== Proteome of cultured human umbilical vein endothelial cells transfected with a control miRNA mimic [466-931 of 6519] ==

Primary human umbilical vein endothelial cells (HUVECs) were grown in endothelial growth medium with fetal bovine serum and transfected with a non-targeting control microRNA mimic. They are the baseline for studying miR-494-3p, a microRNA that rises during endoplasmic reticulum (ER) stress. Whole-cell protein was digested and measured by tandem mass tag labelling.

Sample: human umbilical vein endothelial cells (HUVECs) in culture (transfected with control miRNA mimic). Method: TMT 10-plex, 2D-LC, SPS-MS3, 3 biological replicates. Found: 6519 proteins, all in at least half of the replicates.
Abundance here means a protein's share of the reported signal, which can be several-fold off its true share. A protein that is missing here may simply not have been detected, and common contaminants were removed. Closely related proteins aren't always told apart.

PAPSS2: 0.046%; RPL36: 0.045%; MTPN: 0.045%; PTBP1: 0.045%; CDH5: 0.045%; BTF3: 0.045%; PSMB1: 0.045%; ELOB: 0.045%; CTSB: 0.045%; CCN2: 0.045%; SF3A3: 0.045%; RANBP2: 0.044%; PLOD1: 0.044%; FUBP1: 0.044%; MMRN2: 0.044%.
CKAP5: 0.044%; PCBP1: 0.044%; ACAT1: 0.044%; TNPO1: 0.044%; UPF1: 0.044%; DDX17: 0.044%; SRSF1: 0.044%; IGF2BP1: 0.044%; CMPK1: 0.044%; UBA6: 0.044%; DARS1: 0.044%; ALDH9A1: 0.044%; ATP5PD: 0.044%; NOP56: 0.044%; PFKM: 0.044%.
TPP2: 0.044%; HMGB1: 0.044%; ECPAS: 0.044%; ALDH18A1: 0.043%; PSMD12: 0.043%; FLII: 0.043%; USP5: 0.043%; NUP93: 0.043%; SERPINB6: 0.043%; CAVIN2: 0.043%; SLC3A2: 0.043%; MANF: 0.043%; OTUB1: 0.043%; CNN2: 0.043%; EFEMP1: 0.043%.
VASP: 0.043%; FBL: 0.043%; HINT1: 0.043%; PAK2: 0.043%; ATP5PO: 0.043%; HUWE1: 0.043%; MACROH2A1: 0.043%; AP2M1: 0.042%; ADSS2: 0.042%; RECQL: 0.042%; RDX: 0.042%; ATP6V1A: 0.042%; COX5B: 0.042%; CLIC4: 0.042%; GLG1: 0.042%.
KLC1: 0.041%; RPL12: 0.041%; SUPT16H: 0.041%; RPL8: 0.041%; ERP44: 0.041%; RTRAF: 0.041%; CAST: 0.041%; ACIN1: 0.041%; DBN1: 0.041%; EIF3J: 0.04%; LAMC1: 0.04%; FABP5: 0.04%; DLD: 0.04%; DPYSL3: 0.04%; RANBP1: 0.04%.
NDUFS1: 0.04%; PSME1: 0.04%; PSMD6: 0.04%; PDLIM1: 0.04%; TPM1: 0.04%; NUCB1: 0.04%; C1QBP: 0.04%; API5: 0.039%; DYNC1I2: 0.039%; PSMA7: 0.039%; DBI: 0.039%; MYBBP1A: 0.039%; SNX6: 0.039%; SEPTIN7: 0.039%; S100A10: 0.039%.
PLOD3: 0.039%; U2AF2: 0.039%; PYGB: 0.039%; RPS17: 0.039%; FERMT3: 0.039%; LETM1: 0.039%; P4HA1: 0.039%; TMX3: 0.038%; SF3A1: 0.038%; GNS: 0.038%; LMNB2: 0.038%; RPL14: 0.038%; COTL1: 0.038%; PUF60: 0.038%; REEP5: 0.038%.
PHB2: 0.038%; YWHAB: 0.038%; NCKAP1: 0.038%; REXO2: 0.038%; EIF4A3: 0.038%; YWHAH: 0.038%; UBAP2L: 0.038%; HMGB3: 0.038%; BLMH: 0.038%; AK1: 0.038%; PALMD: 0.038%; MMP14: 0.038%; RPL30: 0.038%; DPP3: 0.038%; ITGA2: 0.038%.
PTGES3: 0.038%; SARS1: 0.038%; COX5A: 0.038%; RPL18: 0.038%; ANXA4: 0.037%; NUS1: 0.037%; FERMT2: 0.037%; NUDT5: 0.037%; TMOD3: 0.037%; CUL2: 0.037%; NARS1: 0.037%; SRRT: 0.037%; SRRM2: 0.037%; RPL13A: 0.036%; SEC23A: 0.036%.
CHMP4B: 0.036%; PSMC6: 0.036%; ETFB: 0.036%; SSRP1: 0.036%; CRIP2: 0.036%; TRAP1: 0.036%; LMAN2: 0.036%; EIF3B: 0.036%; COPS2: 0.036%; UAP1: 0.036%; CD59: 0.036%; RAC1: 0.036%; RPL34: 0.036%; MAT2A: 0.036%; EIF4B: 0.036%.
ROCK2: 0.036%; PDCD11: 0.036%; EIF3D: 0.036%; PFKL: 0.036%; RPL35: 0.036%; SNAP23: 0.036%; SRP54: 0.036%; XPNPEP1: 0.036%; SRP14: 0.036%; SBDS: 0.036%; TPD52L2: 0.036%; COMT: 0.036%; PGM3: 0.036%; NAGK: 0.035%; ARPC4: 0.035%.
EPHA2: 0.035%; EIF5: 0.035%; NAP1L4: 0.035%; PFDN4: 0.035%; RAD23B: 0.035%; GNAI2: 0.035%; PDCD5: 0.035%; LAMP1: 0.035%; ICAM2: 0.035%; ACOT7: 0.034%; IFI16: 0.034%; ARPC3: 0.034%; STOM: 0.034%; MARS1: 0.034%; WARS1: 0.034%.
NNT: 0.034%; BAG3: 0.034%; ATP5F1C: 0.034%; TMOD2: 0.034%; PRDX4: 0.034%; TJP1: 0.033%; ALDH7A1: 0.033%; EIF3E: 0.033%; DDX46: 0.033%; PSMD8: 0.033%; S100A6: 0.033%; EIF4H: 0.033%; UBR4: 0.033%; PCBP2: 0.033%; CAPZA1: 0.033%.
CHD4: 0.033%; HNRNPUL2: 0.033%; TXNDC17: 0.033%; AP1B1: 0.033%; ATP2A2: 0.033%; EIF3I: 0.033%; GSTM3: 0.033%; NUDT21: 0.033%; EIF2A: 0.033%; ERP29: 0.033%; LONP1: 0.032%; USP7: 0.032%; MYO6: 0.032%; GMPS: 0.032%; HMGB2: 0.032%.
CD44: 0.032%; PSMA5: 0.032%; EIF3F: 0.032%; HNRNPA3: 0.032%; HSD17B4: 0.032%; SCARB2: 0.032%; PTPRB: 0.032%; ACOT9: 0.032%; RAI14: 0.032%; HNRNPDL: 0.032%; NSF: 0.032%; IGF2BP2: 0.032%; FAU: 0.032%; RAB5C: 0.032%; YWHAG: 0.032%.
NOP58: 0.032%; BCAT1: 0.032%; IDE: 0.032%; NAA15: 0.031%; FKBP10: 0.031%; ATIC: 0.031%; GRB2: 0.031%; LMAN1: 0.031%; TBCA: 0.031%; PDLIM4: 0.031%; SEC63: 0.031%; FDPS: 0.031%; MYO5A: 0.031%; PCMT1: 0.031%; PSMD14: 0.031%.
PABPC1: 0.031%; STAT3: 0.031%; PFDN1: 0.031%; VDAC3: 0.031%; PRRC2C: 0.031%; CLIP1: 0.031%; AP2A1: 0.031%; FBLIM1: 0.031%; STAT1: 0.031%; VPS35: 0.031%; THOP1: 0.031%; PFDN6: 0.031%; DDX3X: 0.031%; MRPL12: 0.03%; APP: 0.03%.
MAP2K1: 0.03%; FUS: 0.03%; GPX1: 0.03%; TMED10: 0.03%; ADK: 0.03%; GFPT1: 0.03%; DNAJC3: 0.03%; TRIM25: 0.03%; TIMM44: 0.03%; ATP5IF1: 0.03%; DDAH2: 0.03%; LIMA1: 0.03%; DCTN3: 0.03%; APMAP: 0.03%; PSMD7: 0.03%.
S100A13: 0.03%; GSTK1: 0.03%; SDHA: 0.03%; RAB1A: 0.03%; RNH1: 0.03%; HP1BP3: 0.03%; DDX39B: 0.029%; DIAPH1: 0.029%; NQO1: 0.029%; THRAP3: 0.029%; NAA50: 0.029%; DECR1: 0.029%; RPS5: 0.029%; PNPT1: 0.029%; COX4I1: 0.029%.
MOGS: 0.029%; HNRNPUL1: 0.029%; GSPT1: 0.029%; DYNC1LI2: 0.029%; GSS: 0.029%; PSMB7: 0.029%; PRMT5: 0.029%; PDAP1: 0.029%; MYO1D: 0.029%; ASPH: 0.029%; COPS4: 0.029%; ECI2: 0.028%; DNAJA1: 0.028%; CAPRIN1: 0.028%; FEN1: 0.028%.
PITPNA: 0.028%; SHMT2: 0.028%; RALY: 0.028%; SSR1: 0.028%; ABCF2: 0.028%; PXDN: 0.028%; CCDC50: 0.028%; RPL10: 0.028%; NOLC1: 0.028%; SNX3: 0.028%; SUB1: 0.028%; EIF3H: 0.028%; ERAP1: 0.028%; AIMP1: 0.028%; ABCF1: 0.028%.
DYNC1LI1: 0.028%; DTYMK: 0.028%; NUCB2: 0.028%; STT3A: 0.028%; CCAR2: 0.028%; RPS10: 0.028%; SNRPA1: 0.028%; EIF3M: 0.028%; RASIP1: 0.027%; NNMT: 0.027%; DDX6: 0.027%; SAE1: 0.027%; SUGT1: 0.027%; HSD17B10: 0.027%; PGLS: 0.027%.
RCC2: 0.027%; PARP4: 0.027%; NUP205: 0.027%; PDLIM7: 0.027%; SMC3: 0.027%; SH3BGRL: 0.027%; CUL4B: 0.027%; PSAT1: 0.027%; ARL6IP5: 0.027%; RPS14: 0.027%; GBF1: 0.027%; CBX3: 0.027%; MAT2B: 0.027%; UBE2I: 0.027%; ALCAM: 0.027%.
MTDH: 0.027%; SEC24D: 0.027%; SEC24C: 0.027%; PLXND1: 0.027%; HSD17B12: 0.027%; MAPRE2: 0.027%; HPRT1: 0.027%; S100A16: 0.027%; PREP: 0.027%; COX6C: 0.026%; AKR1A1: 0.026%; PSPC1: 0.026%; EDF1: 0.026%; COL18A1: 0.026%; SRSF5: 0.026%.
PML: 0.026%; GTPBP4: 0.026%; GRHPR: 0.026%; ARHGAP18: 0.026%; CDC5L: 0.026%; PGM2: 0.026%; SRSF9: 0.026%; DNM2: 0.026%; LAMA4: 0.026%; SPARC: 0.026%; RALA: 0.026%; SEC13: 0.026%; GOT1: 0.026%; CDC42BPB: 0.026%; AP3B1: 0.026%.
GOLGA3: 0.026%; RBM39: 0.026%; IKBIP: 0.026%; MAPK1: 0.026%; AIFM1: 0.026%; DBNL: 0.026%; UQCRC1: 0.025%; SNRNP70: 0.025%; PITPNB: 0.025%; SRI: 0.025%; GTF2I: 0.025%; CD2AP: 0.025%; PSMA2: 0.025%; FXR1: 0.025%; NSFL1C: 0.025%.
DNAJB1: 0.025%; PAFAH1B2: 0.025%; MCM3: 0.025%; PRKAR1A: 0.025%; AK2: 0.025%; PRPF19: 0.025%; HMOX2: 0.025%; RAP1GDS1: 0.025%; NSUN2: 0.025%; PFDN5: 0.024%; IPO9: 0.024%; CHORDC1: 0.024%; DNAJC13: 0.024%; EIF4A2: 0.024%; CAPZA2: 0.024%.
DNAJB11: 0.024%; PPP1R12A: 0.024%; CNOT1: 0.024%; PARVA: 0.024%; CUL1: 0.024%; MAGED2: 0.024%; ASCC3: 0.024%; UBA2: 0.024%; PAFAH1B1: 0.024%; ATP5PB: 0.024%; RBMX: 0.024%; COL5A1: 0.024%; TMA7: 0.024%; ESD: 0.024%; AP1G1: 0.024%.
MESD: 0.024%; PICALM: 0.024%; VPS29: 0.024%; TPM2: 0.024%; NPC2: 0.024%; P3H1: 0.024%; ACAA2: 0.024%; SUCLG1: 0.024%; SRP72: 0.024%; SRPRA: 0.024%; RO60: 0.024%; PLAA: 0.024%; LARP1: 0.024%; UMPS: 0.024%; RRM1: 0.024%.
TMX1: 0.023%; SDCBP: 0.023%; RNF213: 0.023%; EMD: 0.023%; MAP1S: 0.023%; GPX4: 0.023%; GDI1: 0.023%; RAB3GAP2: 0.023%; NRDC: 0.023%; LRPAP1: 0.023%; SH3GL1: 0.023%; ATP6V1E1: 0.023%; CLTA: 0.023%; SCRN1: 0.023%; NAPA: 0.023%.
DYSF: 0.023%; MCTS1: 0.023%; RSU1: 0.023%; CPPED1: 0.023%; YBX1: 0.023%; JUP: 0.023%; DST: 0.023%; TRIOBP: 0.023%; CDV3: 0.023%; TCERG1: 0.023%; SRP68: 0.023%; PPP1R18: 0.023%; PEPD: 0.023%; TOMM70: 0.023%; TWF2: 0.023%.
EIF3G: 0.022%.